Title: SPCC24B10.10c (Uncharacterized AAA domain-containing protein C24B10.10c) in Schizosaccharomyces pombe

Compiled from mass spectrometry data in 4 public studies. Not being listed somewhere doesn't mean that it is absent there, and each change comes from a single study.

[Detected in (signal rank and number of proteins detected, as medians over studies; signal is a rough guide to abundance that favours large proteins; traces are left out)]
cultured cells [#1800 of 3000 (2 studies, 1500 to 2100)]

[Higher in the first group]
thiamine (4 h, slp1 repression) vs 0 h — fission yeast p41-nmt1:slp1 cells grown in EMM — 1.5-fold (n=4)

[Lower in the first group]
phosphate-free medium for 12 h vs before starvation — Schizosaccharomyces pombe whole-cell lysates — 1.6-fold